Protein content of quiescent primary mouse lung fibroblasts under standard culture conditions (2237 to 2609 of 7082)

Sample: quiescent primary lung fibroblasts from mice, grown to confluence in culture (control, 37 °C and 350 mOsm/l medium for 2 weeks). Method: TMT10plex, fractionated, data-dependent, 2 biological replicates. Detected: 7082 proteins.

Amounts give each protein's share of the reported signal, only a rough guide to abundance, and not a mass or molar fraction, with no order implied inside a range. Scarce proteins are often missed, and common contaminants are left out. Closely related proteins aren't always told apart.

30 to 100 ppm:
- Protein Njmu-R1 (5730455P16Rik) [Q9CYI0]
- Isobutyryl-CoA dehydrogenase, mitochondrial (Acad8) [Q9D7B6]
- Acyl-coenzyme A thioesterase 1 (Acot1) [O55137]
- Lysophosphatidic acid phosphatase type 6 (Acp6) [Q8BP40]
- Fatty acid CoA ligase Acsl3 (Acsl3) [Q9CZW4]
- Long-chain-fatty-acid--CoA ligase 5 (Acsl5) [Q8JZR0]
- Acylphosphatase-1 (Acyp1) [P56376]
- ADAMTS-like protein 1 (Adamtsl1) [E9PWW5]
- Acireductone dioxygenase (Adi1) [Q99JT9]
- ADP-dependent glucokinase (Adpgk) [Q8VDL4]
- Protein ELYS (Ahctf1) [Q8CJF7]
- A-kinase anchor protein 12 (Akap12) [Q9WTQ5]
- A-kinase anchor protein 8-like (Akap8l) [Q9R0L7]
- 1,5-anhydro-D-fructose reductase (Akr1e2) [Q9DCT1]
- Delta-1-pyrroline-5-carboxylate dehydrogenase, mitochondrial (Aldh4a1) [Q8CHT0]
- Serine/threonine-protein phosphatase 6 regulatory ankyrin repeat subunit B (Ankrd44) [B2RXR6]
- Amyloid beta precursor like protein 2 (Aplp2) [Q06335]
- Rho GTPase-activating protein 5 (Arhgap5) [P97393]
- Rho guanine nucleotide exchange factor 11 (Arhgef11) [Q68FM7]
- E3 ubiquitin-protein ligase ARIH2 (Arih2) [Q9Z1K6]
- Ubiquitin-like-conjugating enzyme ATG3 (Atg3) [Q9CPX6]
- ATP synthase F(0) complex subunit e, mitochondrial (Atp5me) [Q06185]
- ATP synthase F(0) complex subunit f, mitochondrial (Atp5mf) [P56135]
- Renin receptor (Atp6ap2) [Q9CYN9]
- Copper-transporting ATPase 1 (Atp7a) [Q64430]
- Ataxin-2 (Atxn2) [O70305]
- Beta-2-microglobulin (B2m) [P01887]
- BRISC and BRCA1-A complex member 2 (Babam2) [Q8K3W0]
- BAG family molecular chaperone regulator 5 (Bag5) [Q8CI32]
- Apoptosis regulator BAX (Bax) [Q07813]
- Basal cell adhesion molecule (Bcam) [Q9R069]
- Breakpoint cluster region protein (Bcr) [Q6PAJ1]
- Protein bicaudal C homolog 1 (Bicc1) [Q99MQ1]
- Bridge-like lipid transfer protein family member 3B (Bltp3b) [A2RSJ4]
- Flavin reductase (NADPH) (Blvrb) [Q923D2]
- Vesicle transport protein SEC20 (Bnip1) [Q6QD59]
- Biorientation of chromosomes in cell division protein 1-like 1 (Bod1l) [E9Q6J5]
- BolA-like protein 2 (Bola2) [Q8BGS2]
- Serine/threonine-protein kinase B-raf (Braf) [P28028]
- Bromodomain-containing protein 2 (Brd2) [Q7JJ13]
- Mitotic checkpoint protein BUB3 (Bub3) [Q9WVA3]
- Carbonic anhydrase 5B, mitochondrial (Ca5b) [Q9QZA0]
- Voltage-dependent calcium channel subunit alpha-2/delta-1 (Cacna2d1) [O08532]
- Calcium-binding and coiled-coil domain-containing protein 1 (Calcoco1) [Q8CGU1]
- Caveolae-associated protein 3 (Cavin3) [Q91VJ2]
- E3 ubiquitin-protein ligase CBL (Cbl) [P22682]
- Coiled-coil domain-containing protein 127 (Ccdc127) [Q3TC33]
- Coiled-coil domain-containing protein 6 (Ccdc6) [D3YZP9]
- Coiled-coil domain-containing protein 91 (Ccdc91) [Q9D8L5]
- Hematopoietic progenitor cell antigen CD34 (Cd34) [Q64314]
- Cyclin-dependent kinase 1 (Cdk1) [P11440]
- Cyclin-dependent kinase 11B (Cdk11b) [P24788]
- Cilia- and flagella-associated protein 36 (Cfap36) [Q8C6E0]
- Craniofacial development protein 1 (Cfdp1) [O88271]
- Chitinase domain-containing protein 1 (Chid1) [Q922Q9]
- Charged multivesicular body protein 1a (Chmp1a) [Q921W0]
- Cold-inducible RNA-binding protein (Cirbp) [P60824]
- CDGSH iron-sulfur domain-containing protein 3, mitochondrial (Cisd3) [B1AR13]
- Chloride intracellular channel protein 5 (Clic5) [Q8BXK9]
- Methylosome subunit pICln (Clns1a) [Q61189]
- Putative lipid scramblase CLPTM1 (Clptm1) [Q8VBZ3]
- ATP-dependent clpX-like chaperone, mitochondrial (Clpx) [Q9JHS4]
- Protein canopy homolog 3 (Cnpy3) [Q9DAU1]
- Bifunctional coenzyme A synthase (Coasy) [Q9DBL7]
- Conserved oligomeric Golgi complex subunit 2 (Cog2) [Q921L5]
- Conserved oligomeric Golgi complex subunit 4 (Cog4) [Q8R1U1]
- Conserved oligomeric Golgi complex subunit 8 (Cog8) [Q9JJA2]
- Collagen alpha-1(XVI) chain (Col16a1) [Q8BLX7]
- Collagen alpha-2(VI) chain (Col6a2) [Q02788]
- Coatomer subunit zeta-2 (Copz2) [Q9JHH9]
- Cytochrome c oxidase subunit 6B1 (Cox6b1) [P56391]
- Cytochrome c oxidase subunit 6C (Cox6c) [Q9CPQ1]
- Cellular retinoic acid-binding protein 2 (Crabp2) [P22935]
- Tyrosine-protein kinase CSK (Csk) [P41241]
- Casein kinase II subunit alpha' (Csnk2a2) [O54833]
- C-terminal-binding protein 1 (Ctbp1) [O88712]
- CTTNBP2 N-terminal-like protein (Cttnbp2nl) [Q99LJ0]
- Spliceosome-associated protein CWC27 homolog (Cwc27) [Q3TKY6]
- Cytochrome P450 (Cyp2d22) [Q9JKY7]
- CXXC motif containing zinc binding protein (Czib) [Q8BHG2]
- Death-associated protein kinase 1 (Dapk1) [Q80YE7]
- DCN1-like protein 1 (Dcun1d1) [Q9QZ73]
- Probable ATP-dependent RNA helicase DDX27 (Ddx27) [Q921N6]
- ATP-dependent RNA helicase DDX3X (Ddx3x) [Q62167]
- DENN domain-containing protein 10 (Dennd10) [Q9D8N2]
- Dihydrofolate reductase (Dhfr) [P00375]
- Dehydrogenase/reductase SDR family member 7 (Dhrs7) [Q9CXR1]
- ATP-dependent RNA helicase DHX29 (Dhx29) [Q6PGC1]
- Putative ATP-dependent RNA helicase DHX57 (Dhx57) [Q6P5D3]
- Disks large homolog 3 (Dlg3) [P70175]
- DmX-like protein 1 (Dmxl1) [Q6PNC0]
- DnaJ homolog subfamily B member 9 (Dnajb9) [Q9QYI6]
- DnaJ homolog subfamily C member 1 (Dnajc1) [Q61712]
- Dynamin-1 (Dnm1) [P39053]
- Dedicator of cytokinesis protein 1 (Dock1) [Q8BUR4]
- Docking protein 1 (Dok1) [P97465]
- Protein C-mannosyl-transferase DPY19L1 (Dpy19l1) [A6X919]
- Dual specificity protein phosphatase 3 (Dusp3) [Q9D7X3]
- Deoxyuridine 5'-triphosphate nucleotidohydrolase (Dut) [Q9CQ43]
- Segment polarity protein dishevelled homolog DVL-3 (Dvl3) [Q61062]
- Ethylmalonyl-CoA decarboxylase (Echdc1) [Q9D9V3]
- Enoyl-CoA hydratase domain-containing protein 2, mitochondrial (Echdc2) [Q3TLP5]
- Eukaryotic translation elongation factor 1 epsilon-1 (Eef1e1) [Q9D1M4]
- EF-hand domain-containing protein D2 (Efhd2) [Q9D8Y0]
- Egl nine homolog 1 (Egln1) [Q91YE3]
- Eukaryotic translation initiation factor 1A (Eif1a) [Q60872]
- Eukaryotic translation initiation factor 4B (Eif4b) [Q8BGD9]
- Eukaryotic translation initiation factor 4E transporter (Eif4enif1) [Q9EST3]
- Zinc phosphodiesterase ELAC protein 2 (Elac2) [Q80Y81]
- ER membrane protein complex subunit 3 (Emc3) [Q99KI3]
- Endoplasmic reticulum membrane protein complex subunit 7 (Emc7) [Q9EP72]
- Emerin (Emd) [O08579]
- ERO1-like protein beta (Ero1b) [Q8R2E9]
- ESF1 homolog (Esf1) [Q3V1V3]
- Tissue factor (F3) [P20352]
- Acyl-CoA (8-3)-desaturase (Fads1) [Q920L1]
- Protein FAM76B (Fam76b) [Q80XP8]
- Flap endonuclease 1 (Fen1) [P39749]
- FH1/FH2 domain-containing protein 1 (Fhod1) [Q6P9Q4]
- Peptidyl-prolyl cis-trans isomerase FKBP14 (Fkbp14) [P59024]
- Peptidyl-prolyl cis-trans isomerase FKBP8 (Fkbp8) [O35465]
- Folate receptor alpha (Folr1) [P35846]
- Tissue alpha-L-fucosidase (Fuca1) [Q99LJ1]
- RNA-binding protein FXR2 (Fxr2) [Q9WVR4]
- N-acetylgalactosamine-6-sulfatase (Galns) [Q571E4]
- Guanidinoacetate N-methyltransferase (Gamt) [O35969]
- GRIP and coiled-coil domain-containing protein 1 (Gcc1) [Q9D4H2]
- GDP-L-fucose synthase (Gfus) [P23591]
- ARF GTPase-activating protein GIT1 (Git1) [Q68FF6]
- Ganglioside GM2 activator (Gm2a) [Q60648]
- GDP-mannose 4,6 dehydratase (Gmds) [Q8K0C9]
- Glycerol-3-phosphate dehydrogenase 1-like protein (Gpd1l) [Q3ULJ0]
- Protein C10 (Grcc10) [O35127]
- glutathione transferase (Gstt3) [G3UX05]
- General transcription factor IIE subunit 1 (Gtf2e1) [Q9D0D5]
- GTP-binding protein 1 (Gtpbp1) [O08582]
- Guanylate kinase (Guk1) [Q64520]
- Histone H1.0 (H1-0) [P10922]
- HEAT repeat-containing protein 5B (Heatr5b) [Q8C547]
- Heme-binding protein 2 (Hebp2) [Q9WU63]
- Protein HID1 (Hid1) [Q8R1F6]
- Heterogeneous nuclear ribonucleoprotein H3 (Hnrnph3) [D3Z3N4]
- HCLS1-binding protein 3 (Hs1bp3) [Q3TC93]
- Iron-sulfur cluster co-chaperone protein HscB (Hscb) [Q8K3A0]
- Interferon-activable protein 211 (Ifi211) [P0DOV1]
- Immunoglobulin-binding protein 1 (Igbp1) [Q61249]
- Insulin-like growth factor-binding protein 6 (Igfbp6) [P47880]
- Importin-9 (Ipo9) [Q91YE6]
- Iron-responsive element-binding protein 2 (Ireb2) [Q811J3]
- Interferon regulatory factor 2-binding protein 2 (Irf2bp2) [E9Q1P8]
- Immunity-related GTPase family M protein 1 (Irgm1) [Q60766]
- Iron-sulfur cluster assembly enzyme ISCU (Iscu) [Q9D7P6]
- Isochorismatase domain-containing protein 2A (Isoc2a) [P85094]
- Integrin alpha-11 (Itga11) [P61622]
- Involucrin (Ivl) [P48997]
- KN motif and ankyrin repeat domains 1 (Kank1) [E9Q238]
- DNA ligase 3 (Lig3) [P97386]
- LIM domain-containing protein 1 (Limd1) [Q9QXD8]
- VIP36-like protein (Lman2l) [P59481]
- Endoplasmic reticulum junction formation protein lunapark (Lnpk) [Q7TQ95]
- Lipopolysaccharide-responsive and beige-like anchor protein (Lrba) [Q9ESE1]
- Latexin (Lxn) [P70202]
- Melanoma-associated antigen D1 (Maged1) [Q9QYH6]
- Melanoma-associated antigen D1 (Maged2) [Q99PB4]
- Endoplasmic reticulum mannosyl-oligosaccharide 1,2-alpha-mannosidase (Man1b1) [A2AJ15]
- Dual specificity mitogen-activated protein kinase kinase 3 (Map2k3) [O09110]
- Dual specificity mitogen-activated protein kinase kinase 4 (Map2k4) [P47809]
- Mitogen-activated protein kinase 3 (Mapk3) [Q63844]
- Mitogen-activated protein kinase 6 (Mapk6) [Q61532]
- MAP kinase-activated protein kinase 2 (Mapkapk2) [P49138]
- Microtubule-associated protein RP/EB family member 3 (Mapre3) [Q6PER3]
- MAP/microtubule affinity-regulating kinase 3 (Mark3) [Q03141]
- Magnesium-dependent phosphatase 1 (Mdp1) [Q9D967]
- Methyl-CpG-binding protein 2 (Mecp2) [Q9Z2D6]
- Hepatocyte growth factor receptor (Met) [P16056]
- Alpha-1,6-mannosyl-glycoprotein 2-beta-N-acetylglucosaminyltransferase (Mgat2) [Q921V5]
- Microsomal glutathione S-transferase 1 (Mgst1) [Q91VS7]
- [F-actin]-monooxygenase MICAL1 (Mical1) [Q8VDP3]
- [F-actin]-monooxygenase MICAL3 (Mical3) [Q8CJ19]
- MICOS complex subunit MIC13 (Micos13) [Q8R404]
- Calcium uptake protein 2, mitochondrial (Micu2) [Q8CD10]
- Conserved oligomeric Golgi complex subunit 1 (mKIAA1381) [Q5DTY3]
- Matrix metalloproteinase-14 (Mmp14) [P53690]
- Mitochondrial pyruvate carrier 2 (Mpc2) [Q9D023]
- Ras-related protein M-Ras (Mras) [O08989]
- Small ribosomal subunit protein mS22 (Mrps22) [Q9CXW2]
- Small ribosomal subunit protein mS23 (Mrps23) [Q8VE22]
- Mitochondrial carrier homolog 1 (Mtch1) [Q791T5]
- Phosphatidylinositol-3,5-bisphosphate 3-phosphatase MTMR2 (Mtmr2) [Q9Z2D1]
- N-alpha-acetyltransferase 16, NatA auxiliary subunit (Naa16) [Q9DBB4]
- N-alpha-acetyltransferase 35, NatC auxiliary subunit (Naa35) [Q6PHQ8]
- Cytochrome c oxidase subunit NDUFA4 (Ndufa4) [Q62425]
- NADH dehydrogenase [ubiquinone] iron-sulfur protein 3, mitochondrial (Ndufs3) [Q9DCT2]
- Ig-like domain-containing protein (Nectin2) [Q8C6F2]
- Ubiquitin-like protein NEDD8 (Nedd8) [P29595]
- Nexilin (Nexn) [Q7TPW1]
- NFU1 iron-sulfur cluster scaffold homolog, mitochondrial (Nfu1) [Q9QZ23]
- NIF3-like protein 1 (Nif3l1) [Q9EQ80]
- NLR family member X1 (Nlrx1) [Q3TL44]
- NmrA-like family domain-containing protein 1 (Nmral1) [Q8K2T1]
- Nicotinamide N-methyltransferase (Nnmt) [O55239]
- Nucleolar complex protein 2 homolog (Noc2l) [Q9WV70]
- Nucleolar and coiled-body phosphoprotein 1 (Nolc1) [E9Q5C9]
- Glucocorticoid receptor (Nr3c1) [P06537]
- Neuropilin-1 (Nrp1) [P97333]
- 5'-nucleotidase domain containing 2 (Nt5dc2) [A0A2I3BRL0]
- U8 snoRNA-decapping enzyme (Nudt16) [Q6P3D0]
- ADP-ribose pyrophosphatase, mitochondrial (Nudt9) [Q8BVU5]
- Nucleoporin Nup37 (Nup37) [Q9CWU9]
- Nuclear pore complex protein Nup50 (Nup50) [Q9JIH2]
- Protein O-GlcNAcase (Oga) [Q9EQQ9]
- Olfactomedin-like protein 2B (Olfml2b) [Q3V1G4]
- Oxysterol-binding protein-related protein 11 (Osbpl11) [Q8CI95]
- tRNA N6-adenosine threonylcarbamoyltransferase (Osgep) [Q8BWU5]
- Prolyl 3-hydroxylase 3 (P3h3) [Q8CG70]
- Protein kinase C and casein kinase II substrate protein 3 (Pacsin3) [Q99JB8]
- Platelet-activating factor acetylhydrolase IB subunit alpha1 (Pafah1b3) [Q61205]
- Paralemmin-1 (Palm) [Q9Z0P4]
- 4'-phosphopantetheine phosphatase (Pank4) [Q80YV4]
- Protein PBDC1 (Pbdc1) [Q9D0B6]
- Protein polybromo-1 (Pbrm1) [Q8BSQ9]
- PEST proteolytic signal-containing nuclear protein (Pcnp) [Q6P8I4]
- Prenylcysteine oxidase 1-like (Pcyox1l) [Q8C7K6]
- Choline-phosphate cytidylyltransferase A (Pcyt1a) [P49586]
- 28 kDa heat- and acid-stable phosphoprotein (Pdap1) [Q3UHX2]
- Platelet-derived growth factor receptor alpha (Pdgfra) [P26618]
- PDZ and LIM domain protein 2 (Pdlim2) [Q8R1G6]
- Sister chromatid cohesion protein PDS5 homolog A (Pds5a) [Q6A026]
- PDZ domain-containing protein 8 (Pdzd8) [B9EJ80]
- Astrocytic phosphoprotein PEA-15 (Pea15) [Q62048]
- Peroxisomal trans-2-enoyl-CoA reductase (Pecr) [Q99MZ7]
- Peroxisomal targeting signal 1 receptor (Pex5) [O09012]
- Serine/threonine-protein phosphatase PGAM5, mitochondrial (Pgam5) [B7ZNW0]
- 14 kDa phosphohistidine phosphatase (Phpt1) [Q9DAK9]
- Phosphoinositide 3-kinase regulatory subunit 4 (Pik3r4) [Q8VD65]
- Phosphatidylinositol 5-phosphate 4-kinase type-2 beta (Pip4k2b) [Q80XI4]
- Phosphatidylinositol 5-phosphate 4-kinase type-2 gamma (Pip4k2c) [Q91XU3]
- Membrane-associated phosphatidylinositol transfer protein 1 (Pitpnm1) [O35954]
- Pleckstrin homology domain-containing family A member 2 (Plekha2) [Q9ERS5]
- Protein PML (Pml) [Q60953]
- Patatin-like phospholipase domain-containing protein 6 (Pnpla6) [Q3TRM4]
- DNA-directed RNA polymerase II subunit RPB3 (Polr2c) [P97760]
- Ppfia1 protein (Ppfia1) [B2RXW8]
- Peptidyl-prolyl cis-trans isomerase E (Ppie) [Q9QZH3]
- Protoporphyrinogen oxidase (Ppox) [P51175]
- Protein phosphatase 1 regulatory subunit 12B (Ppp1r12b) [Q8BG95]
- Protein phosphatase 1 regulatory subunit 21 (Ppp1r21) [Q3TDD9]
- Serine/threonine-protein phosphatase 2A 56 kDa regulatory subunit alpha isoform (Ppp2r5a) [Q6PD03]
- 5'-AMP-activated protein kinase subunit beta-2 (Prkab2) [Q6PAM0]
- cAMP-dependent protein kinase catalytic subunit beta (Prkacb) [P68181]
- Protein kinase C alpha type (Prkca) [P20444]
- 26S proteasome non-ATPase regulatory subunit 9 (Psmd9) [Q9CR00]
- PSME3-interacting protein (Psme3ip1) [Q91WE2]
- Polypyrimidine tract-binding protein 2 (Ptbp2) [Q91Z31]
- Tyrosine-protein phosphatase non-receptor type 9 (Ptpn9) [O35239]
- Pituitary tumor-transforming gene 1 protein-interacting protein (Pttg1ip) [Q8R143]
- Ras-related protein Rab-3A (Rab3a) [P63011]
- Ras-related protein Rab-3D (Rab3d) [P35276]
- Ras-related protein Rab-5B (Rab5b) [P61021]
- UV excision repair protein RAD23 homolog A (Rad23a) [P54726]
- Ras-related protein Rap-1b (Rap1b) [Q99JI6]
- RNA-binding protein 12 (Rbm12) [Q8R4X3]
- RNA-binding protein 15 (Rbm15) [Q0VBL3]
- RNA-binding protein 4 (Rbm4/Rbm4b) [Q8C7Q4]
- RNA-binding protein 8A (Rbm8a) [Q9CWZ3]
- Receptor expression-enhancing protein (Reep5) [Q9CQG4]
- RAB11-binding protein RELCH (Relch) [Q148V7]
- Replication factor C subunit 2 (Rfc2) [Q9WUK4]
- Mitochondrial Rho GTPase 1 (Rhot1) [Q8BG51]
- Rapamycin-insensitive companion of mTOR (Rictor) [Q6QI06]
- RILP-like protein 1 (Rilpl1) [Q9JJC6]
- Receptor-interacting serine/threonine-protein kinase 1 (Ripk1) [Q60855]
- Receptor-interacting serine/threonine-protein kinase 3 (Ripk3) [Q9QZL0]
- E3 ubiquitin-protein ligase RNF114 (Rnf114) [Q9ET26]
- E3 ubiquitin-protein ligase BRE1B (Rnf40) [Q3U319]
- Large ribosomal subunit protein eL20 (Rpl18a) [P62717]
- Large ribosomal subunit protein eL31 (Rpl31) [P62900]
- Regulation of nuclear pre-mRNA domain-containing protein 1B (Rprd1b) [Q9CSU0]
- Arginine/serine-rich coiled-coil protein 2 (Rsrc2) [A2RTL5]
- Protein Smaug homolog 2 (Samd4b) [Q80XS6]
- Sterile alpha motif domain-containing protein 9-like (Samd9l) [Q69Z37]
- Histone deacetylase complex subunit SAP18 (Sap18) [O55128]
- Lysosome membrane protein 2 (Scarb2) [O35114]
- Saccharopine dehydrogenase-like oxidoreductase (Sccpdh) [Q8R127]
- Sec1 family domain-containing protein 2 (Scfd2) [Q8BTY8]
- Signal peptide, CUB and EGF-like domain-containing protein 3 (Scube3) [Q66PY1]
- Syndecan-4 (Sdc4) [O35988]
- Semaphorin-3E (Sema3e) [P70275]
- Septin-5 (Septin5) [Q9Z2Q6]
- Septin-8 (Septin8) [Q8CHH9]
- Leukocyte elastase inhibitor A (Serpinb1a) [Q9D154]
- Pigment epithelium-derived factor (Serpinf1) [P97298]
- Actin-histidine N-methyltransferase (Setd3) [Q91WC0]
- SH3 and PX domain-containing protein 2B (Sh3pxd2b) [A2AAY5]
- SHC-transforming protein 1 (Shc1) [P98083]
- Signal-induced proliferation-associated 1-like protein 1 (Sipa1l1) [Q8C0T5]
- Solute carrier family 12 member 4 (Slc12a4) [Q9JIS8]
- Neutral amino acid transporter B(0) (Slc1a5) [P51912]
- Proton-coupled zinc antiporter SLC30A9, mitochondrial (Slc30a9) [Q5IRJ6]
- Mothers against decapentaplegic homolog 4 (Smad4) [P97471]
- Structural maintenance of chromosomes protein 4 (Smc4) [Q8CG47]
- Smoothelin (Smtn) [Q921U8]
- Synaptosomal-associated protein 29 (Snap29) [Q9ERB0]
- U2 small nuclear ribonucleoprotein B'' (Snrpb2) [Q9CQI7]
- Small nuclear ribonucleoprotein F (Snrpf) [P62307]
- Sorting nexin-18 (Snx18) [Q91ZR2]
- Sorting nexin-30 (Snx30) [Q8CE50]
- Vinexin (Sorbs3) [Q9R1Z8]
- Signal peptidase complex subunit 3 (Spcs3) [Q6ZWQ7]
- Splicing regulatory glutamine/lysine-rich protein 1 (Srek1) [Q8BZX4]
- Signal recognition particle 9 kDa protein (Srp9) [P49962]
- Serine/arginine repetitive matrix protein 1 (Srrm1) [Q52KI8]
- Cohesin subunit SA-2 (Stag2) [O35638]
- Double-stranded RNA-binding protein Staufen homolog 1 (Stau1) [Q9Z108]
- Stimulator of interferon genes protein (Sting1) [Q3TBT3]
- Serine/threonine-protein kinase 38 (Stk38) [Q91VJ4]
- Stathmin (Stmn1) [P54227]
- Stomatin (Stom) [P54116]
- Steryl-sulfatase (Sts) [P50427]
- Syntaxin-5 (Stx5) [Q8K1E0]
- Synaptopodin (Synpo) [E9Q3E2]
- Transforming acidic coiled-coil-containing protein 1 (Tacc1) [Q6Y685]
- Protein TANC1 (Tanc1) [Q0VGY8]
- TBC1 domain family member 13 (Tbc1d13) [Q8R3D1]
- Tubulin-specific chaperone cofactor E-like protein (Tbcel) [Q8C5W3]
- Transcobalamin-2 (Tcn2) [O88968]
- Mitochondrial import inner membrane translocase subunit TIM50 (Timm50) [Q9D880]
- Metalloproteinase inhibitor 2 (Timp2) [P25785]
- Transmembrane 9 superfamily member 4 (Tm9sf4) [Q8BH24]
- Transmembrane protein 33 (Tmem33) [Q9CR67]
- TATA element modulatory factor (Tmf1) [B9EKI3]
- AAM-B protein (Tmt1a) [Q5K4Q9]
- Transportin-3 (Tnpo3) [Q6P2B1]
- Torsin-1A (Tor1a) [Q9ER39]
- Tumor protein D53 (Tpd52l1) [O54818]
- Tripartite motif-containing protein 3 (Trim3) [Q9R1R2]
- Thyroid receptor-interacting protein 6 (Trip6) [Q9Z1Y4]
- tRNA methyltransferase 10 homolog C (Trmt10c) [Q3UFY8]
- tRNA (uracil-5-)-methyltransferase homolog A (Trmt2a) [Q8BNV1]
- TSC22 domain family protein 1 (Tsc22d1) [D3YW86]
- Thiosulfate sulfurtransferase (Tst) [P52196]
- Tetratricopeptide repeat protein 33 (Ttc33) [Q9D6K7]
- Terminal uridylyltransferase 4 (Tut4) [B2RX14]
- Thioredoxin, mitochondrial (Txn2) [P97493]
- Ubiquitin-conjugating enzyme E2 variant 2 (Ube2v2) [Q9D2M8]
- Ubiquitin domain-containing protein UBFD1 (Ubfd1) [Q78JW9]
- E3 ubiquitin-protein ligase UBR3 (Ubr3) [Q5U430]
- Uridine-cytidine kinase 2 (Uck2) [Q99PM9]
- Ubiquitin-conjugating enzyme E2 variant 3 (Uevld) [Q3U1V6]
- Ubiquitin recognition factor in ER-associated degradation protein 1 (Ufd1) [P70362]
- Uroplakin-1b (Upk1b) [Q9Z2C6]
- Unconventional prefoldin RPB5 interactor (Uri1) [Q3TLD5]
- Uroporphyrinogen decarboxylase (Urod) [P70697]
- Vacuolar ATPase assembly protein VMA22 (Vma22) [Q8VE99]
- Vacuolar protein-sorting-associated protein 25 (Vps25) [Q9CQ80]
- Vacuolar protein sorting-associated protein 4A (Vps4a) [Q8VEJ9]
- Wings apart-like protein homolog (Wapl) [Q65Z40]
- WW domain-binding protein 2 (Wbp2) [P97765]
- WD repeat domain 36 (Wdr36) [Q3TA68]
- WD repeat-containing protein 82 (Wdr82) [Q8BFQ4]
- WD repeat-containing protein 91 (Wdr91) [Q7TMQ7]
- Xaa-Pro aminopeptidase 3 (Xpnpep3) [B7ZMP1]
- X-ray repair cross-complementing protein 5 (Xrcc5) [P27641]
- Transcriptional coactivator YAP1 (Yap1) [P46938]
- Y-box-binding protein 3 (Ybx3) [Q9JKB3]
- Tyrosine-protein kinase Yes (Yes1) [Q04736]
- Synaptobrevin homolog YKT6 (Ykt6) [Q9CQW1]
- YTH domain-containing family protein 3 (Ythdf3) [Q8BYK6]
- Zinc finger CCCH domain-containing protein 14 (Zc3h14) [Q8BJ05]
- Zinc finger CCCH-type antiviral protein 1 (Zc3hav1) [Q3UPF5]
- Zinc-regulated GTPase metalloprotein activator 1 (Zng1) [Q8VEH6]
- Protein ZNRD2 (Znrd2) [P56873]
- Zinc finger Ran-binding domain-containing protein 2 (Zranb2) [Q9R020]